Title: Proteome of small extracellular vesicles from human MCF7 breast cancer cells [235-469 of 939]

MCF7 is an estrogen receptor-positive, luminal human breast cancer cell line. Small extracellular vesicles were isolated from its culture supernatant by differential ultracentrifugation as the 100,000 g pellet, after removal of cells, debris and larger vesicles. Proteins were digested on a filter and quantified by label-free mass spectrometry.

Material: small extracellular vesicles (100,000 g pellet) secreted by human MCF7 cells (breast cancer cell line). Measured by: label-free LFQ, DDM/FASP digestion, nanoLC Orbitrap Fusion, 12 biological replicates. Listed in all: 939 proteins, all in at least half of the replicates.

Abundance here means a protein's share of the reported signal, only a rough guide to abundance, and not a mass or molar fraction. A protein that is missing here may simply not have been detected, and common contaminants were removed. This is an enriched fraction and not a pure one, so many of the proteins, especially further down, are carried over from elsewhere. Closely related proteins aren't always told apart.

Gene,Accession,Description,Abundance (ppm),Usual location
PFN1,P07737,Profilin-1,470,cytoplasm and cytoskeleton
SPINT2,O43291,Kunitz-type protease inhibitor 2,460,cell membrane and cytoplasm
LRP1,Q07954,Prolow-density lipoprotein receptor-related protein 1,450,cell membrane and membrane
RAB6A/RAB6B,P20340,Ras-related protein Rab-6A,450,Golgi and cytoplasmic vesicle
IST1,P53990,IST1 homolog,450,cytoplasmic vesicle and cytoplasm
STX12,Q86Y82,Syntaxin-12,440,endosome membrane and Golgi
NPM1,P06748,Nucleophosmin,440,nucleus and nucleolus
APRT,P07741,Adenine phosphoribosyltransferase,440,cytoplasm
EFTUD2,Q15029,116 kDa U5 small nuclear ribonucleoprotein component,430,nucleus
DDOST,P39656,Dolichyl-diphosphooligosaccharide--protein glycosyltransferase 48 kDa subunit,430,endoplasmic reticulum
RPS26/RPS26P11,P62854,Small ribosomal subunit protein eS26,430,cytoplasm and cytosol
RAB5C,P51148,Ras-related protein Rab-5C,430,cell membrane and early endosome membrane
PSMA6,P60900,Proteasome subunit alpha type-6,430,cytoplasm and nucleus
TMED3,Q9Y3Q3,Transmembrane emp24 domain-containing protein 3,430,endoplasmic reticulum and Golgi
CKAP4,Q07065,Cytoskeleton-associated protein 4,430,endoplasmic reticulum and cell membrane
SLC7A1,P30825,High affinity cationic amino acid transporter 1,420,cell membrane
GPX3,P22352,Glutathione peroxidase 3,420,secreted
H2AX,P16104,Histone H2AX,410,nucleus and chromosome
FLOT1,O75955,Flotillin-1,410,cell membrane and endosome
TOP2A,P11388,DNA topoisomerase 2-alpha,410,cytoplasm and nucleus
SLC44A2,Q8IWA5,Choline transporter-like protein 2,410,cell membrane and mitochondrion
JCHAIN,P01591,Immunoglobulin J chain,410,secreted
FLOT2,Q14254,Flotillin-2,400,cell membrane and membrane
IMPDH2,P12268,Inosine-5'-monophosphate dehydrogenase 2,400,cytoplasm and nucleus
TSPAN6,O43657,Tetraspanin-6,400,membrane
RALA,P11233,Ras-related protein Ral-A,390,cell membrane and cleavage furrow
PPP1CC,P36873,Serine/threonine-protein phosphatase PP1-gamma catalytic subunit,390,cytoplasm and nucleus
NME1,P15531,Nucleoside diphosphate kinase A,390,cytoplasm and nucleus
H2AZ2/H2AZ1,Q71UI9,Histone H2A.V,390,nucleus and chromosome
TM9SF3,Q9HD45,Transmembrane 9 superfamily member 3,380,membrane
HYOU1,Q9Y4L1,Hypoxia up-regulated protein 1,380,endoplasmic reticulum
SRI,P30626,Sorcin,380,cytoplasm and sarcoplasmic reticulum membrane
PSMA5,P28066,Proteasome subunit alpha type-5,380,cytoplasm and nucleus
KRT19,P08727,"Keratin, type I cytoskeletal 19",380,
SLC38A1,Q9H2H9,Sodium-coupled neutral amino acid symporter 1,370,cell membrane
TXNDC5,Q8NBS9,Thioredoxin domain-containing protein 5,370,endoplasmic reticulum
ARF6,P62330,ADP-ribosylation factor 6,370,cytoplasm and cytosol
EZR,P15311,Ezrin,370,apical cell membrane and cell projection
CLIC1,O00299,Chloride intracellular channel protein 1,370,nucleus and cytoplasm
THBS1,P07996,Thrombospondin-1,370,secreted and cell surface
PSMA7,O14818,Proteasome subunit alpha type-7,360,cytoplasm and nucleus
GFRA1,P56159,GDNF family receptor alpha-1,360,cell membrane and Golgi
CD59,P13987,CD59 glycoprotein,360,cell membrane and secreted
CDC42,P60953,Cell division control protein 42 homolog,350,cell membrane and cytoplasm
RPL27,P61353,Large ribosomal subunit protein eL27,350,cytoplasm and cytosol
TCP1,P17987,T-complex protein 1 subunit alpha,350,cytoplasm and cytosol
TM9SF4,Q92544,Transmembrane 9 superfamily member 4,350,membrane and Golgi
VPS28,Q9UK41,Vacuolar protein sorting-associated protein 28 homolog,350,cell membrane and late endosome membrane
RAB35,Q15286,Ras-related protein Rab-35,340,cell membrane and membrane
RPL26/RPL26L1,P61254,Large ribosomal subunit protein uL24,340,cytoplasm
PSMA1,P25786,Proteasome subunit alpha type-1,340,cytoplasm and nucleus
SSR4,P51571,Translocon-associated protein subunit delta,340,endoplasmic reticulum
CTSD,P07339,Cathepsin D,330,lysosome and melanosome
HSD17B4,P51659,Peroxisomal multifunctional enzyme type 2,330,peroxisome
RACK1,P63244,Small ribosomal subunit protein RACK1,320,cell membrane and cytoplasm
SMARCA5,O60264,SWI/SNF-related matrix-associated actin-dependent regulator of chromatin subfamily A member 5,320,nucleus and chromosome
KIF23,Q02241,Kinesin-like protein KIF23,320,nucleus and cytoplasm
RPS18,P62269,Small ribosomal subunit protein uS13,320,cytoplasm
CD82,P27701,CD82 antigen,310,cell membrane and cytoplasmic vesicle
TUBA1A/TUBA3D/TUBA3C/…,Q71U36,Tubulin alpha-1A chain,310,cytoplasm and cytoskeleton
ILK,Q13418,Scaffold protein ILK,310,cell junction and focal adhesion
GDI2,P50395,Rab GDP dissociation inhibitor beta,310,cytoplasm and membrane
MDK,P21741,Midkine,310,secreted
EHD1,Q9H4M9,EH domain-containing protein 1,310,recycling endosome membrane and early endosome membrane
NT5E,P21589,5'-nucleotidase,300,cell membrane
ITGB5,P18084,Integrin beta-5,300,cell membrane
BGN,P21810,Biglycan,300,secreted and extracellular space
MYL6,P60660,Myosin light polypeptide 6,300,
EIF3E,P60228,Eukaryotic translation initiation factor 3 subunit E,300,cytoplasm and nucleus
DAD1,P61803,Dolichyl-diphosphooligosaccharide--protein glycosyltransferase subunit DAD1,290,endoplasmic reticulum
COL6A2,P12110,Collagen alpha-2(VI) chain,290,secreted and extracellular space
VPS4B,O75351,Vacuolar protein sorting-associated protein 4B,290,late endosome membrane
CCT6A,P40227,T-complex protein 1 subunit zeta,290,cytoplasm
VCL,P18206,Vinculin,280,cell membrane and cell junction
C4A/C4B,P0C0L4,Complement C4-A,280,secreted and synapse
LAS1L,Q9Y4W2,Ribosomal biogenesis protein LAS1L,280,nucleus and nucleolus
ATIC,P31939,Bifunctional purine biosynthesis protein ATIC,280,cytoplasm and cytosol
RPL35,P42766,Large ribosomal subunit protein uL29,280,cytoplasm
RPL34,P49207,Large ribosomal subunit protein eL34,280,cytoplasm and cytosol
RPL30,P62888,Large ribosomal subunit protein eL30,280,cytoplasm
NEDD4L,Q96PU5,E3 ubiquitin-protein ligase NEDD4-like,270,cytoplasm and Golgi
AP1G1,O43747,AP-1 complex subunit gamma-1,270,Golgi and cytoplasmic vesicle
BASP1,P80723,Brain acid soluble protein 1,270,cell membrane and cell projection
SCAMP3,O14828,Secretory carrier-associated membrane protein 3,270,membrane
ESYT1,Q9BSJ8,Extended synaptotagmin-1,270,endoplasmic reticulum and cell membrane
RAP2C,Q9Y3L5,Ras-related protein Rap-2c,270,cytoplasm and recycling endosome membrane
PLOD3,O60568,Multifunctional procollagen lysine hydroxylase and glycosyltransferase LH3,270,rough endoplasmic reticulum and endoplasmic reticulum
RACGAP1,Q9H0H5,Rac GTPase-activating protein 1,270,nucleus and cytoplasm
PRSS23,O95084,Serine protease 23,270,secreted
SORT1,Q99523,Sortilin,270,Golgi and endosome membrane
RAB21,Q9UL25,Ras-related protein Rab-21,270,endoplasmic reticulum and Golgi
RAB2A,P61019,Ras-related protein Rab-2A,270,endoplasmic reticulum and melanosome
S100A10,P60903,Protein S100-A10,270,
SDC4,P31431,Syndecan-4,260,membrane and secreted
RPL35A,P18077,Large ribosomal subunit protein eL33,260,cytoplasm
STT3A,P46977,Dolichyl-diphosphooligosaccharide--protein glycosyltransferase subunit STT3A,260,endoplasmic reticulum
PRDX2,P32119,Peroxiredoxin-2,260,cytoplasm
PYGL,P06737,"Glycogen phosphorylase, liver form",260,cytoplasm and cytosol
RER1,O15258,Protein RER1,260,Golgi
TMX1,Q9H3N1,Thioredoxin-related transmembrane protein 1,260,endoplasmic reticulum and mitochondrion
FERMT3,Q86UX7,Fermitin family homolog 3,250,cell projection and podosome
RPL19,P84098,Large ribosomal subunit protein eL19,250,cytoplasm
GNA13,Q14344,Guanine nucleotide-binding protein subunit alpha-13,250,cell membrane and melanosome
CD276,Q5ZPR3,CD276 antigen,250,membrane
CCT7,Q99832,T-complex protein 1 subunit eta,250,cytoplasm
EEF1G,P26641,Elongation factor 1-gamma,250,
RPS25,P62851,Small ribosomal subunit protein eS25,250,cytoplasm
IER3IP1,Q9Y5U9,Immediate early response 3-interacting protein 1,240,endoplasmic reticulum
MVP,Q14764,Major vault protein,240,cytoplasm and nucleus
NAP1L4,Q99733,Nucleosome assembly protein 1-like 4,240,nucleus and cytoplasm
FAM3C,Q92520,Protein FAM3C,240,secreted and cytoplasmic vesicle
F11R,Q9Y624,Junctional adhesion molecule A,230,cell junction and tight junction
YWHAB,P31946,14-3-3 protein beta/alpha,230,cytoplasm and melanosome
ATP6V0D1,P61421,V-type proton ATPase subunit d 1,230,membrane and lysosome
SRSF6,Q13247,Serine/arginine-rich splicing factor 6,230,nucleus
MAN2A1,Q16706,Alpha-mannosidase 2,230,Golgi
CISD2,Q8N5K1,CDGSH iron-sulfur domain-containing protein 2,230,endoplasmic reticulum and mitochondrion
LNPEP,Q9UIQ6,Leucyl-cystinyl aminopeptidase,230,cell membrane and secreted
MTHFD1,P11586,"C-1-tetrahydrofolate synthase, cytoplasmic",230,cytoplasm
PGAM1,P18669,Phosphoglycerate mutase 1,230,
PGRMC1,O00264,Membrane-associated progesterone receptor component 1,230,microsome membrane and smooth endoplasmic reticulum membrane
YWHAG,P61981,14-3-3 protein gamma,230,cytoplasm and cytosol
TMPO,P42166,"Lamina-associated polypeptide 2, isoform alpha",220,nucleus and chromosome
CTNNB1,P35222,Catenin beta-1,220,cytoplasm and nucleus
TMED5,Q9Y3A6,Transmembrane emp24 domain-containing protein 5,220,endoplasmic reticulum and Golgi
EPRS1,P07814,Bifunctional glutamate/proline--tRNA ligase,220,cytoplasm and cytosol
EPHB4,P54760,Ephrin type-B receptor 4,220,cell membrane
SPTLC2,O15270,Serine palmitoyltransferase 2,220,endoplasmic reticulum
SCAMP4,Q969E2,Secretory carrier-associated membrane protein 4,220,membrane
RCN1,Q15293,Reticulocalbin-1,220,endoplasmic reticulum
LIMS1,P48059,LIM and senescent cell antigen-like-containing domain protein 1,220,cell junction and focal adhesion
DDX3X/DDX3Y,O00571,ATP-dependent RNA helicase DDX3X,220,cell membrane and nucleus
AHNAK,Q09666,Neuroblast differentiation-associated protein AHNAK,220,nucleus
GNS,P15586,N-acetylglucosamine-6-sulfatase,220,lysosome
RPSA,P08865,Small ribosomal subunit protein uS2,210,cell membrane and cytoplasm
IARS1,P41252,"Isoleucine--tRNA ligase, cytoplasmic",210,cytoplasm and cytosol
PTPRF,P10586,Receptor-type tyrosine-protein phosphatase F,210,membrane
NPTN,Q9Y639,Neuroplastin,210,cell membrane and postsynaptic density
PSMA4,P25789,Proteasome subunit alpha type-4,210,cytoplasm and nucleus
RAB8A,P61006,Ras-related protein Rab-8A,210,cell membrane and Golgi
PSMD2,Q13200,26S proteasome non-ATPase regulatory subunit 2,210,
RAP1A,P62834,Ras-related protein Rap-1A,210,cell membrane and cytoplasm
MEP1A,Q16819,Meprin A subunit alpha,210,membrane
POR,P16435,NADPH--cytochrome P450 reductase,210,endoplasmic reticulum
TGOLN2,O43493,Trans-Golgi network integral membrane protein 2,210,cell membrane and Golgi
PSMA3,P25788,Proteasome subunit alpha type-3,210,cytoplasm and nucleus
SEC11A,P67812,Signal peptidase complex catalytic subunit SEC11A,210,endoplasmic reticulum
SLC38A2,Q96QD8,Sodium-coupled neutral amino acid symporter 2,200,cell membrane
DERL1,Q9BUN8,Derlin-1,200,endoplasmic reticulum
CASK,O14936,Peripheral plasma membrane protein CASK,200,nucleus and cytoplasm
CEP55,Q53EZ4,Centrosomal protein of 55 kDa,200,cytoplasm and cytoskeleton
HNRNPK,P61978,Heterogeneous nuclear ribonucleoprotein K,200,cytoplasm and nucleus
RPS15A,P62244,Small ribosomal subunit protein uS8,200,cytoplasm and nucleus
CAD,P27708,Multifunctional protein CAD,200,cytoplasm and nucleus
RHOB,P62745,Rho-related GTP-binding protein RhoB,200,late endosome membrane and cell membrane
PCYOX1,Q9UHG3,Prenylcysteine oxidase 1,200,lysosome
SPCS3,P61009,Signal peptidase complex subunit 3,200,endoplasmic reticulum
NHERF1,O14745,Na(+)/H(+) exchange regulatory cofactor NHE-RF1,200,cytoplasm and apical cell membrane
LAMP2,P13473,Lysosome-associated membrane glycoprotein 2,190,lysosome and endosome membrane
DSP,P15924,Desmoplakin,190,cell junction and desmosome
PRPF19,Q9UMS4,Pre-mRNA-processing factor 19,190,nucleus and nucleoplasm
TTYH3,Q9C0H2,Protein tweety homolog 3,190,cell membrane
NOC2L,Q9Y3T9,Nucleolar complex protein 2 homolog,190,nucleus and nucleoplasm
CYFIP1,Q7L576,Cytoplasmic FMR1-interacting protein 1,190,cytoplasm and perinuclear region
VPS4A,Q9UN37,Vacuolar protein sorting-associated protein 4A,190,late endosome membrane and midbody
FTH1,P02794,Ferritin heavy chain,190,cytoplasm and lysosome
SCAMP2,O15127,Secretory carrier-associated membrane protein 2,190,Golgi and recycling endosome membrane
SCAMP1,O15126,Secretory carrier-associated membrane protein 1,190,Golgi and recycling endosome membrane
TPBG,Q13641,Trophoblast glycoprotein,190,cell membrane
HACD3,Q9P035,Very-long-chain (3R)-3-hydroxyacyl-CoA dehydratase 3,190,endoplasmic reticulum
SLC26A2,P50443,Sulfate transporter,190,cell membrane and apical cell membrane
RPS13,P62277,Small ribosomal subunit protein uS15,190,cytoplasm and nucleus
RPLP0/RPLP0P6,P05388,Large ribosomal subunit protein uL10,180,nucleus and cytoplasm
SRPRB,Q9Y5M8,Signal recognition particle receptor subunit beta,180,endoplasmic reticulum
NOMO2/NOMO3/NOMO1,Q5JPE7,BOS complex subunit NOMO2,180,endoplasmic reticulum
PLEC,Q15149,Plectin,180,cytoplasm and cytoskeleton
RAB1B/RAB1C,Q9H0U4,Ras-related protein Rab-1B,180,cytoplasm and membrane
PGM1,P36871,Phosphoglucomutase-1,180,cytoplasm
NCKAP1,Q9Y2A7,Nck-associated protein 1,180,cell membrane and cell projection
PPP2R1A,P30153,Serine/threonine-protein phosphatase 2A 65 kDa regulatory subunit A alpha isoform,180,cytoplasm and nucleus
CDH1,P12830,Cadherin-1,180,cell junction and adherens junction
VWA1,Q6PCB0,von Willebrand factor A domain-containing protein 1,180,secreted and extracellular space
TMEM165,Q9HC07,Putative divalent cation/proton antiporter TMEM165,180,Golgi
ST13/ST13P5/ST13P4,P50502,Hsc70-interacting protein,180,cytoplasm
B2M,P61769,Beta-2-microglobulin,170,secreted and cell surface
CHMP4B,Q9H444,Charged multivesicular body protein 4b,170,cytoplasm and cytosol
TAGLN2,P37802,Transgelin-2,170,
MYH10,P35580,Myosin-10,170,cell projection and lamellipodium
UGGT1,Q9NYU2,UDP-glucose:glycoprotein glucosyltransferase 1,170,endoplasmic reticulum
ACSL3,O95573,Fatty acid CoA ligase Acsl3,170,mitochondrion and peroxisome
TMEM205,Q6UW68,Transmembrane protein 205,170,membrane
RAB18,Q9NP72,Ras-related protein Rab-18,170,endoplasmic reticulum and Golgi
CAPZB,P47756,F-actin-capping protein subunit beta,170,cytoplasm and cytoskeleton
STIP1,P31948,Stress-induced-phosphoprotein 1,170,cytoplasm and nucleus
LMAN2L,Q9H0V9,VIP36-like protein,170,endoplasmic reticulum and Golgi
APLP2,Q06481,Amyloid beta precursor like protein 2,170,cell membrane and nucleus
SCARB2,Q14108,Lysosome membrane protein 2,170,lysosome
PSMC5,P62195,26S proteasome regulatory subunit 8,170,cytoplasm and nucleus
TSPAN13,O95857,Tetraspanin-13,170,membrane
YES1,P07947,Tyrosine-protein kinase Yes,170,cell membrane and cytoplasm
EPHA2,P29317,Ephrin type-A receptor 2,160,cell membrane and cell projection
SUPT16H,Q9Y5B9,FACT complex subunit SPT16,160,nucleus and chromosome
SSR1,P43307,Translocon-associated protein subunit alpha,160,endoplasmic reticulum
NPY1R,P25929,Neuropeptide Y receptor type 1,160,cell membrane
STEAP3,Q658P3,Metalloreductase STEAP3,160,endosome membrane
RPS24,P62847,Small ribosomal subunit protein eS24,160,cytoplasm and nucleus
ATP6V0A1,Q93050,V-type proton ATPase 116 kDa subunit a 1,160,cytoplasmic vesicle and clathrin-coated vesicle membrane
GPI,P06744,Glucose-6-phosphate isomerase,160,cytoplasm and secreted
G6PD,P11413,Glucose-6-phosphate 1-dehydrogenase,160,cytoplasm and cytosol
GALK1,P51570,Galactokinase,160,
MYBBP1A,Q9BQG0,Myb-binding protein 1A,160,cytoplasm and nucleus
PSAP,P07602,Prosaposin,160,lysosome and secreted
YWHAQ,P27348,14-3-3 protein theta,160,cytoplasm
HNRNPH1,P31943,Heterogeneous nuclear ribonucleoprotein H,160,nucleus and nucleoplasm
GNG5,P63218,Guanine nucleotide-binding protein G(I)/G(S)/G(O) subunit gamma-5,150,cell membrane
SERINC5,Q86VE9,Serine incorporator 5,150,cell membrane and cytoplasm
PHGDH,O43175,D-3-phosphoglycerate dehydrogenase,150,
MINAR1,Q9UPX6,Major intrinsically disordered Notch2-binding receptor 1,150,cell membrane
PRDX6,P30041,Peroxiredoxin-6,150,cytoplasm and lysosome
SLC35B2,Q8TB61,Adenosine 3'-phospho 5'-phosphosulfate transporter 1,150,Golgi
ELAPOR1,Q6UXG2,Endosome/lysosome-associated apoptosis and autophagy regulator 1,150,cell membrane and late endosome membrane
SEC61A1,P61619,Protein transport protein Sec61 subunit alpha isoform 1,150,endoplasmic reticulum
MLEC,Q14165,Malectin,150,endoplasmic reticulum
ACTR3,P61158,Actin-related protein 3,150,cytoplasm and cytoskeleton
PSMD11,O00231,26S proteasome non-ATPase regulatory subunit 11,150,nucleus and cytoplasm
TMEM33,P57088,Transmembrane protein 33,150,endoplasmic reticulum and melanosome
SPCS2,Q15005,Signal peptidase complex subunit 2,150,endoplasmic reticulum
PSMC1,P62191,26S proteasome regulatory subunit 4,150,cytoplasm and nucleus
RUVBL1,Q9Y265,RuvB-like 1,150,nucleus and nucleoplasm
PGD,P52209,"6-phosphogluconate dehydrogenase, decarboxylating",150,cytoplasm
FBL,P22087,rRNA 2'-O-methyltransferase fibrillarin,150,nucleus and nucleolus
CAT,P04040,Catalase,140,peroxisome
DHCR24,Q15392,Delta(24)-sterol reductase,140,endoplasmic reticulum and Golgi
VDAC1,P21796,Non-selective voltage-gated ion channel VDAC1,140,mitochondrion and cell membrane
MYO1B,O43795,Unconventional myosin-Ib,140,